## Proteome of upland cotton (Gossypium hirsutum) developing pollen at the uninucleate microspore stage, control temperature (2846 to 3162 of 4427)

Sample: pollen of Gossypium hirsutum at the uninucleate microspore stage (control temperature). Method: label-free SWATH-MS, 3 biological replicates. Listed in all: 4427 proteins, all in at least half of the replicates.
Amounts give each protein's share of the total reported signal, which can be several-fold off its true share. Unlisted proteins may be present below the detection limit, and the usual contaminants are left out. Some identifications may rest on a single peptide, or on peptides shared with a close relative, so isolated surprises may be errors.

| rank | gene or accession | protein name | share (ppm) |
| --- | --- | --- | --- |
| 2846 | LOC107895276 | Thioredoxin | 21 |
| 2847 | LOC107941846 | Protein phosphatase inhibitor 2 isoform X1 | 21 |
| 2848 | LOC107896511 | Monocopper oxidase-like protein SKU5 | 21 |
| 2849 | LOC107900483 | Temperature-induced lipocalin-1 | 21 |
| 2850 | LOC107949230 | Thioredoxin X, chloroplastic | 21 |
| 2851 | LOC107932439 | pyruvate decarboxylase | 21 |
| 2852 | LOC107949697 | Histone deacetylase | 21 |
| 2853 | A0A1U8L8P2 |  | 20 |
| 2854 | LOC107943849 | Dirigent protein | 20 |
| 2855 | LOC107945172 | PB1 domain-containing protein | 20 |
| 2856 | LOC107904279 | Glycerol-3-phosphate dehydrogenase | 20 |
| 2857 | LOC107954318 | Rhodanese-like/PpiC domain-containing protein 12, chloroplastic isoform X3 | 20 |
| 2858 | LOC107906745 | Lipoxygenase | 20 |
| 2859 | A0A1U8PSF1 |  | 20 |
| 2860 | LOC107957801 | GEM-like protein 1 | 20 |
| 2861 | LOC107908923 | Dynamin-related protein 3A | 20 |
| 2862 | LOC107915784 | Eukaryotic translation initiation factor 6 | 20 |
| 2863 | LOC107894183 | Fatty acid amide hydrolase | 20 |
| 2864 | LOC107899369 | Transmembrane 9 superfamily member | 20 |
| 2865 | LOC107941183 | Gamma carbonic anhydrase 1, mitochondrial | 20 |
| 2866 | LOC107908928 | Guanosine nucleotide diphosphate dissociation inhibitor | 20 |
| 2867 | LOC107932874 | Complex III subunit II | 20 |
| 2868 | A0A1U8JTA9 |  | 20 |
| 2869 | LOC107900808 | RGG repeats nuclear RNA binding protein A | 20 |
| 2870 | LOC107886441 | Chloroplast stem-loop binding protein of 41 kDa b, chloroplastic | 20 |
| 2871 | LOC107959074 | Probable NOT transcription complex subunit VIP2 isoform X5 | 20 |
| 2872 | A0A1U8IHT9 |  | 20 |
| 2873 | LOC107929190 | Phosphomannomutase | 20 |
| 2874 | LOC107905809 | Alpha-1,4 glucan phosphorylase | 20 |
| 2875 | LOC107946728 | S-norcoclaurine synthase 1 | 20 |
| 2876 | A0A1U8KSS6 |  | 20 |
| 2877 | LOC107935131 | Uncharacterized protein isoform X1 | 20 |
| 2878 | LOC107928250 | Single-stranded DNA-binding protein WHY2, mitochondrial | 20 |
| 2879 | LOC107907465 | Tetratricopeptide repeat protein 1 | 20 |
| 2880 | LOC107932668 | Protein FERTILITY RESTORER RF2, mitochondrial isoform X1 | 20 |
| 2881 | A0A1U8IZJ3 |  | 20 |
| 2882 | LOC107898285 | Auxilin-related protein 2 | 20 |
| 2883 | LOC107946640 | Pectinesterase | 20 |
| 2884 | LOC107951551 | 5'-nucleotidase domain-containing protein 4 isoform X2 | 20 |
| 2885 | LOC107951248 | LYR motif-containing protein 4 | 20 |
| 2886 | LOC107941084 | Small ribosomal subunit protein uS17c | 20 |
| 2887 | LOC107930408 | Cell wall integrity protein scw1 | 20 |
| 2888 | A0A1U8IT88 |  | 20 |
| 2889 | LOC107932068 | cytidine deaminase | 20 |
| 2890 | LOC107930926 | Long-chain-fatty-acid--CoA ligase | 20 |
| 2891 | LOC107950250 | Heat shock cognate 70 kDa protein 2 | 20 |
| 2892 | LOC107910310 | 3-oxo-Delta(4,5)-steroid 5-beta-reductase | 20 |
| 2893 | A0A1U8KBH4 |  | 20 |
| 2894 | LOC107890682 | Plant UBX domain-containing protein 8 | 20 |
| 2895 | A0A1U8ND10 |  | 20 |
| 2896 | rps3 | Small ribosomal subunit protein uS3c | 20 |
| 2897 | LOC107924513 | N-terminal acetyltransferase A complex catalytic subunit NAA10 | 20 |
| 2898 | LOC107947354 | BAG family molecular chaperone regulator 7 | 20 |
| 2899 | LOC107909395 | Protein AE7-like 1 | 20 |
| 2900 | LOC107953798 | NADP-dependent glyceraldehyde-3-phosphate dehydrogenase | 19 |
| 2901 | atpB | ATP synthase subunit beta, chloroplastic | 19 |
| 2902 | LOC107962740 | Sugar transport protein 14 | 19 |
| 2903 | LOC107903898 | Protein RETICULATA-RELATED 3, chloroplastic | 19 |
| 2904 | LOC107919752 | Leucine-rich repeat-containing protein DDB_G0290503 | 19 |
| 2905 | LOC107920212 | Uncharacterized protein At2g17340 isoform X1 | 19 |
| 2906 | LOC107923307 | endo-polygalacturonase | 19 |
| 2907 | LOC107936950 | V-type proton ATPase subunit a | 19 |
| 2908 | LOC107949783 | Ras GTPase-activating protein-binding protein 2-like isoform X1 | 19 |
| 2909 | psbA | Photosystem II protein D1 | 19 |
| 2910 | LOC107938380 | Serine/threonine-protein phosphatase | 19 |
| 2911 | LOC107930455 | Transducin beta-like protein 2 | 19 |
| 2912 | LOC107933550 | Uncharacterized protein | 19 |
| 2913 | LOC107899319 | Hsp70 nucleotide exchange factor fes1 | 19 |
| 2914 | LOC107911648 | 60S ribosomal protein L30 | 19 |
| 2915 | LOC107922371 | ADP-ribosylation factor | 19 |
| 2916 | LOC107956745 | Polygalacturonase | 19 |
| 2917 | LOC107945666 | Xaa-Pro aminopeptidase | 19 |
| 2918 | LOC107893315 | Profilin | 19 |
| 2919 | LOC107896773 | U5 small nuclear ribonucleoprotein 40 kDa protein | 19 |
| 2920 | LOC107933413 | Ribosomal RNA-processing protein 40 | 19 |
| 2921 | LOC107945301 | LOB domain-containing protein 36 | 19 |
| 2922 | LOC107961272 | Beta-glucosidase 44 | 19 |
| 2923 | A0A1U8M5F4 |  | 19 |
| 2924 | LOC107947132 | glycerate dehydrogenase | 19 |
| 2925 | LOC107934140 | Zinc finger protein-like 1 | 19 |
| 2926 | LOC107915254 | Alpha-galactosidase | 19 |
| 2927 | A0A1U8JPQ9 |  | 19 |
| 2928 | LOC107936782 | Replication protein A 14 kDa subunit B | 19 |
| 2929 | LOC107945828 | Thioredoxin domain-containing protein PLP3B-like | 19 |
| 2930 | LOC107937248 | 5'-nucleotidase SurE isoform X1 | 19 |
| 2931 | LOC107940144 | Lachrymatory-factor synthase | 19 |
| 2932 | LOC107957961 | 50S ribosomal protein L31 | 19 |
| 2933 | LOC107959632 | DEAD-box ATP-dependent RNA helicase 53, mitochondrial | 19 |
| 2934 | LOC107898974 | Uncharacterized protein isoform X5 | 19 |
| 2935 | LOC107942434 | Glucose-1-phosphate adenylyltransferase | 19 |
| 2936 | LOC107942617 | Small ribosomal subunit protein mS23 | 19 |
| 2937 | LOC107931769 | Heparanase-like protein 2 | 19 |
| 2938 | LOC107913935 | Coatomer subunit beta' | 19 |
| 2939 | LOC107922005 | Uncharacterized protein LOC107922005 isoform X3 | 19 |
| 2940 | LOC107923058 | Flavonol synthase/flavanone 3-hydroxylase | 19 |
| 2941 | A0A1U8P1P2 |  | 19 |
| 2942 | LOC107916863 | Transmembrane protein 33 homolog | 19 |
| 2943 | LOC107936846 | Cullin-1 | 19 |
| 2944 | LOC107933373 | Cleavage and polyadenylation specificity factor subunit 6 | 19 |
| 2945 | LOC107922988 | Pectin acetylesterase | 19 |
| 2946 | LOC107901340 | Heparanase-like protein 3 isoform X1 | 19 |
| 2947 | LOC107916686 | Plastidic glucose transporter 4-like isoform X1 | 19 |
| 2948 | LOC107891594 | Uncharacterized protein | 19 |
| 2949 | LOC107954559 | Probable plastid-lipid-associated protein 11, chloroplastic | 19 |
| 2950 | A0A1U8LDN3 |  | 19 |
| 2951 | LOC107926686 | Quinolinate synthase, chloroplastic | 19 |
| 2952 | LOC107917808 | Aspartic proteinase isoform X1 | 19 |
| 2953 | A0A1U8MJ84 |  | 19 |
| 2954 | LOC107895001 | Translation initiation factor eIF2B subunit epsilon | 19 |
| 2955 | A0A1U8P6Q7 |  | 19 |
| 2956 | A0A1U8LYC7 |  | 19 |
| 2957 | FLA12 | Fasciclin-like arabinogalactan protein 12 | 18 |
| 2958 | LOC107892032 | Cleavage stimulating factor 64 | 18 |
| 2959 | LOC107918492 | Sm-like protein LSM7 | 18 |
| 2960 | LOC107947290 | phosphoglucomutase (alpha-D-glucose-1,6-bisphosphate-dependent) | 18 |
| 2961 | A0A1U8PXC9 |  | 18 |
| 2962 | LOC107913134 | Salicylic acid-binding protein 2 | 18 |
| 2963 | GalT1 | Hexosyltransferase | 18 |
| 2964 | LOC107932743 | Sulfotransferase | 18 |
| 2965 | LOC107942552 | Elongation factor 1-delta | 18 |
| 2966 | LOC107957976 | UDP-glucuronate decarboxylase | 18 |
| 2967 | LOC107950385 | Apoptotic chromatin condensation inducer in the nucleus | 18 |
| 2968 | LOC107953437 | Plastidic glucose transporter 4 isoform X1 | 18 |
| 2969 | LOC107926742 | RNA-binding protein 42 | 18 |
| 2970 | LOC107915775 | Dihydrolipoamide acetyltransferase component of pyruvate dehydrogenase complex | 18 |
| 2971 | LOC107945865 | Pyruvate kinase | 18 |
| 2972 | A0A1U8K0C8 |  | 18 |
| 2973 | LOC107914279 | D-2-hydroxyglutarate dehydrogenase | 18 |
| 2974 | LOC107889602 | 60S ribosomal protein L12-3 | 18 |
| 2975 | LOC107941263 | UDP-glucuronate decarboxylase | 18 |
| 2976 | LOC107888863 | Electron transfer flavoprotein subunit beta | 18 |
| 2977 | LOC107924386 | Target of Myb protein 1-like | 18 |
| 2978 | LOC107949077 | Eukaryotic translation initiation factor 4B3 | 18 |
| 2979 | A0A1U8K420 |  | 18 |
| 2980 | LOC107957217 | Protein CROWDED NUCLEI 1 | 18 |
| 2981 | LOC107908772 | Ras-related protein Rab7 isoform X1 | 18 |
| 2982 | LOC107923333 | Cytochrome P450 704C1 | 18 |
| 2983 | LOC107958248 | Thiamine thiazole synthase, chloroplastic | 18 |
| 2984 | LOC107938083 | PP2A regulatory subunit TAP46 | 18 |
| 2985 | LOC107958648 | Structural maintenance of chromosomes protein | 18 |
| 2986 | A0A1U8MA20 |  | 18 |
| 2987 | LOC107963736 | Phosphoglycolate phosphatase | 18 |
| 2988 | LOC107928401 | Elongation factor 1-gamma | 18 |
| 2989 | LOC107926542 | 50S ribosomal protein L12, chloroplastic | 18 |
| 2990 | LOC107963817 | Ycf54-like protein | 18 |
| 2991 | LOC107927817 | Adenylyl cyclase-associated protein | 18 |
| 2992 | LOC107934546 | Stemmadenine O-acetyltransferase | 18 |
| 2993 | LOC107927684 | Glycine-rich cell wall structural protein 1.8-like | 18 |
| 2994 | LOC107958670 | 40S ribosomal protein S27 | 18 |
| 2995 | LOC107960342 | 60S acidic ribosomal protein P0 | 18 |
| 2996 | LOC107959340 | 40S ribosomal protein S26 | 18 |
| 2997 | A0A1U8HL77 |  | 18 |
| 2998 | LOC107903740 | Carbonic anhydrase | 18 |
| 2999 | LOC107924803 | GrpE protein homolog | 18 |
| 3000 | A0A1U8J207 |  | 18 |
| 3001 | LOC107891536 | RuvB-like helicase | 18 |
| 3002 | LOC107929491 | Signal peptidase complex subunit 2 | 18 |
| 3003 | LOC107957459 | Quinone oxidoreductase-like protein 2 homolog | 17 |
| 3004 | LOC107926830 | ribose-5-phosphate isomerase | 17 |
| 3005 | LOC107925838 | Ankyrin repeat and SAM domain-containing protein 6 isoform X1 | 17 |
| 3006 | LOC107920792 | Golgi apparatus membrane protein TVP15 | 17 |
| 3007 | LOC107926973 | Superoxide dismutase copper chaperone | 17 |
| 3008 | LOC107946587 | Protein-L-isoaspartate O-methyltransferase | 17 |
| 3009 | LOC107919999 | Patellin-3 | 17 |
| 3010 | LOC107913712 | Carbamoyl phosphate synthase small chain, chloroplastic | 17 |
| 3011 | LOC107922352 | Probable 26S proteasome non-ATPase regulatory subunit 3 | 17 |
| 3012 | LOC107918213 | MLP-like protein 43 | 17 |
| 3013 | LOC107915169 | NADH dehydrogenase [ubiquinone] 1 alpha subcomplex subunit 6 | 17 |
| 3014 | LOC107893318 | AP complex subunit sigma | 17 |
| 3015 | LOC107892077 | Uncharacterized protein isoform X10 | 17 |
| 3016 | LOC107894171 | Costars family protein | 17 |
| 3017 | LOC107950314 | Enoyl-[acyl-carrier-protein] reductase, mitochondrial | 17 |
| 3018 | LOC107891346 | Septin and tuftelin-interacting protein 1 homolog 1 | 17 |
| 3019 | LOC107954367 | Cytochrome c oxidase subunit 5C | 17 |
| 3020 | LOC107897074 | Vacuolar-processing enzyme | 17 |
| 3021 | LOC107935841 | Glyceraldehyde-3-phosphate dehydrogenase | 17 |
| 3022 | LOC107960281 | Translation initiation factor eIF2B subunit alpha | 17 |
| 3023 | A0A1U8JFL1 |  | 17 |
| 3024 | LOC107952883 | Succinate--CoA ligase [ADP-forming] subunit beta, mitochondrial | 17 |
| 3025 | A0A1U8PGL5 |  | 17 |
| 3026 | LOC107912082 | SNF1-related protein kinase regulatory subunit gamma-1-like | 17 |
| 3027 | LOC107893959 | Dynamin-related protein 5A | 17 |
| 3028 | LOC107922480 | Target of rapamycin complex subunit LST8 | 17 |
| 3029 | LOC107933223 | Pectinesterase | 17 |
| 3030 | LOC107889240 | NADH-cytochrome b5 reductase | 17 |
| 3031 | LOC107953005 | 60S acidic ribosomal protein P1 | 17 |
| 3032 | LOC107930297 | Protein LHCP TRANSLOCATION DEFECT | 17 |
| 3033 | LOC107899259 | Protein MODIFIER OF SNC1 11-like isoform X1 | 17 |
| 3034 | LOC107888168 | Thaumatin-like protein 1b | 17 |
| 3035 | LOC107963408 | DUF3444 domain-containing protein | 17 |
| 3036 | LOC107919960 | 2-oxoadipate dioxygenase/decarboxylase | 17 |
| 3037 | LOC107913425 | Ubiquitin-like modifier-activating enzyme 5 | 17 |
| 3038 | LOC107950756 | Ras-related protein RABH1b | 17 |
| 3039 | A0A1U8NCB0 |  | 17 |
| 3040 | LOC107913976 | 3-deoxy-8-phosphooctulonate synthase | 17 |
| 3041 | LOC107892351 | Aldose 1-epimerase | 17 |
| 3042 | LOC107954251 | Arogenate dehydratase | 17 |
| 3043 | LOC107897149 | Sucrose-phosphate synthase | 17 |
| 3044 | LOC107942418 | Protein trichome birefringence-like 43 isoform X1 | 17 |
| 3045 | A0A1U8JT42 |  | 17 |
| 3046 | LOC107901779 | 16 kDa subunit of oxygen evolving system of photosystem II | 17 |
| 3047 | LOC107935658 | Sodium/calcium exchanger NCL | 17 |
| 3048 | LOC107913820 | Epoxide hydrolase A | 17 |
| 3049 | LOC107903462 | Pyridoxal phosphate homeostasis protein | 17 |
| 3050 | A0A1U8JFG0 |  | 17 |
| 3051 | A0A1U8NCZ6 |  | 17 |
| 3052 | LOC107958198 | protein-disulfide reductase | 17 |
| 3053 | LOC107950372 | 4-alpha-glucanotransferase | 17 |
| 3054 | LOC107894847 | Translationally-controlled tumor protein homolog isoform X1 | 17 |
| 3055 | LOC107949457 | Iron-sulfur assembly protein IscA-like 2, mitochondrial | 17 |
| 3056 | A0A1U8L3R1 |  | 17 |
| 3057 | LOC107931906 | SEC1 family transport protein SLY1 | 17 |
| 3058 | LOC107910611 | CREG-like beta-barrel domain-containing protein | 17 |
| 3059 | LOC107898830 | ABC transporter I family member 20 | 17 |
| 3060 | LOC107899689 | Tetratricopeptide repeat protein 1 | 17 |
| 3061 | LOC107897036 | Glyceraldehyde-3-phosphate dehydrogenase | 17 |
| 3062 | LOC107893361 | Thiol protease aleurain | 17 |
| 3063 | LOC107946505 | Anther-specific protein LAT52 | 17 |
| 3064 | LOC107936155 | LOW QUALITY PROTEIN: UDP-N-acetylmuramoylalanine--D-glutamate ligase | 17 |
| 3065 | LOC107888994 | Vacuolar protein sorting-associated protein 28 homolog | 17 |
| 3066 | LOC107944509 | soluble epoxide hydrolase | 17 |
| 3067 | LOC107910839 | Nodal modulator 1 | 17 |
| 3068 | LOC107936093 | Cell wall / vacuolar inhibitor of fructosidase 1 | 17 |
| 3069 | A0A1U8LM80 |  | 17 |
| 3070 | LOC107922546 | MFP1 attachment factor 1 | 17 |
| 3071 | A0A1U8HQ47 |  | 16 |
| 3072 | LOC107893479 | Coatomer subunit beta | 16 |
| 3073 | LOC107938269 | SEC12-like protein 2 | 16 |
| 3074 | LOC107913585 | Photosystem I reaction center subunit N, chloroplastic | 16 |
| 3075 | LOC107897297 | Translocon-associated protein subunit beta | 16 |
| 3076 | PME31 | Pectinesterase | 16 |
| 3077 | LOC107954298 | Protein AE7 | 16 |
| 3078 | LOC107900679 | Methyltransferase | 16 |
| 3079 | LOC107958943 | Nucleoid-associated protein At2g24020, chloroplastic | 16 |
| 3080 | LOC107955218 | Uncharacterized protein isoform X5 | 16 |
| 3081 | LOC107901415 | Long chain acyl-CoA synthetase 9, chloroplastic | 16 |
| 3082 | LOC107909674 | protein-disulfide reductase | 16 |
| 3083 | LOC107888160 | Outer envelope pore protein 24B, chloroplastic isoform X2 | 16 |
| 3084 | LOC107904538 | Transmembrane protein 120 homolog isoform X2 | 16 |
| 3085 | LOC107948231 | RNA helicase | 16 |
| 3086 | LOC107924002 | AAA+ ATPase domain-containing protein | 16 |
| 3087 | LOC107894243 | Cleavage and polyadenylation specificity factor subunit 3-I | 16 |
| 3088 | A0A1U8NK33 |  | 16 |
| 3089 | LOC107952954 | Dynamin-related protein 1B isoform X1 | 16 |
| 3090 | A0A1U8NIU9 |  | 16 |
| 3091 | LOC107937287 | ESCRT-related protein CHMP1B | 16 |
| 3092 | A0A1U8MSF4 |  | 16 |
| 3093 | LOC107909714 | Eukaryotic translation initiation factor 4B2 | 16 |
| 3094 | LOC107899070 | Topless-related protein 3 | 16 |
| 3095 | LOC107938393 | diphthine methyl ester synthase | 16 |
| 3096 | LOC107955357 | SUN domain-containing protein 1 | 16 |
| 3097 | LOC107916110 | Uncharacterized protein At4g15545 isoform X3 | 16 |
| 3098 | LOC107910474 | Protein PIGMENT DEFECTIVE 338, chloroplastic isoform X1 | 16 |
| 3099 | LOC107946899 | Ribonuclease | 16 |
| 3100 | LOC107950119 | 60S ribosomal protein L9 | 16 |
| 3101 | LOC107928880 | Histone deacetylase | 16 |
| 3102 | LOC107958748 | Uncharacterized protein isoform X1 | 16 |
| 3103 | LOC107943114 | Pectinesterase inhibitor 10 | 16 |
| 3104 | A0A1U8KJQ7 |  | 16 |
| 3105 | GhTIP2;3 | Aquaporin TIP2-1 | 16 |
| 3106 | LOC107929812 | Ferredoxin-thioredoxin reductase, variable chain | 16 |
| 3107 | LOC107948680 | Probable protein phosphatase 2C 39 | 16 |
| 3108 | LOC107940949 | D-glycerate 3-kinase, chloroplastic | 16 |
| 3109 | LOC107902893 | phosphoglycerate mutase (2,3-diphosphoglycerate-independent) | 16 |
| 3110 | LOC107922811 | Peptidyl-prolyl cis-trans isomerase | 16 |
| 3111 | LOC107959013 | Exosome complex component RRP41-like | 16 |
| 3112 | LOC107912210 | Acyl-coenzyme A oxidase | 16 |
| 3113 | LOC107937391 | DUF642 domain-containing protein | 16 |
| 3114 | LOC107932741 | Sulfotransferase | 16 |
| 3115 | LOC107948994 | Protein THYLAKOID FORMATION1, chloroplastic | 16 |
| 3116 | LOC107950274 | Actin-depolymerizing factor 2 | 16 |
| 3117 | LOC107929525 | cAMP-regulated phosphoprotein 19-related protein | 16 |
| 3118 | LOC107910492 | tRNA (guanine(26)-N(2))-dimethyltransferase | 16 |
| 3119 | A0A1U8PC43 |  | 16 |
| 3120 | LOC107891528 | Uncharacterized protein At2g27730, mitochondrial | 16 |
| 3121 | LOC107936631 | fructokinase | 16 |
| 3122 | A0A1U8MK13 |  | 16 |
| 3123 | LOC107958964 | ER membrane protein complex subunit 4 | 16 |
| 3124 | LOC107960482 | Glycine, alanine and asparagine-rich protein-like | 16 |
| 3125 | LOC107919935 | Coatomer subunit gamma | 16 |
| 3126 | LOC107950337 | Rhomboid-like protein 20 isoform X1 | 16 |
| 3127 | LOC107923442 | Chlorophyll a-b binding protein, chloroplastic | 16 |
| 3128 | LOC107936912 | Polygalacturonase isoform X1 | 16 |
| 3129 | LOC107911856 | Nucleolin | 16 |
| 3130 | LOC107955098 | Pectinesterase | 16 |
| 3131 | LOC107912733 | mannose-6-phosphate isomerase | 16 |
| 3132 | LOC107936626 | Beta-glucosidase 44 | 16 |
| 3133 | LOC107901940 | Probable beta-D-xylosidase 6 | 16 |
| 3134 | LOC107963659 | AT-hook motif nuclear-localized protein | 16 |
| 3135 | LOC107900061 | H(+)-transporting two-sector ATPase | 16 |
| 3136 | PGIPL | DNA-damage-repair/toleration protein DRT100-like precursor | 16 |
| 3137 | LOC107946921 | pyruvate decarboxylase | 16 |
| 3138 | LOC107959043 | UBP1-associated protein 2B-like | 16 |
| 3139 | LOC107917577 | Calcium uptake protein, mitochondrial | 16 |
| 3140 | LOC107888752 | Mitochondrial import receptor subunit TOM20 | 16 |
| 3141 | LOC107893482 | Replication protein A 32 kDa subunit A isoform X2 | 16 |
| 3142 | LOC107955394 | Chloroplast envelope quinone oxidoreductase homolog | 16 |
| 3143 | LOC107920765 | TraB domain-containing protein | 16 |
| 3144 | LOC107946288 | Probable peroxygenase 4 | 16 |
| 3145 | LOC107945864 | Protein TSS isoform X2 | 16 |
| 3146 | LOC107945388 | Uncharacterized protein isoform X1 | 15 |
| 3147 | LOC107930061 | Ubiquitin carboxyl-terminal hydrolase MINDY-1 | 15 |
| 3148 | LOC107947536 | inorganic diphosphatase | 15 |
| 3149 | LOC107901061 | Thiol protease aleurain isoform X1 | 15 |
| 3150 | LOC107948230 | Serine/threonine-protein phosphatase | 15 |
| 3151 | LOC107962949 | low-specificity L-threonine aldolase | 15 |
| 3152 | A0A1U8MUY4 |  | 15 |
| 3153 | LOC107913584 | Probable polygalacturonase | 15 |
| 3154 | A0A1U8L7U0 |  | 15 |
| 3155 | A0A1U8MZC1 |  | 15 |
| 3156 | LOC107940155 | Programmed cell death protein 4 | 15 |
| 3157 | LOC107890156 | Adenylyl-sulfate kinase | 15 |
| 3158 | LOC107910566 | ABC transporter B family member 11 | 15 |
| 3159 | LOC107947504 | EG45-like domain containing protein 1 | 15 |
| 3160 | LOC107915056 | Probable alpha,alpha-trehalose-phosphate synthase [UDP-forming] 11 | 15 |
| 3161 | LOC107945586 | Protein TRIGALACTOSYLDIACYLGLYCEROL 4, chloroplastic | 15 |
| 3162 | LOC107899632 | Glutathione S-transferase | 15 |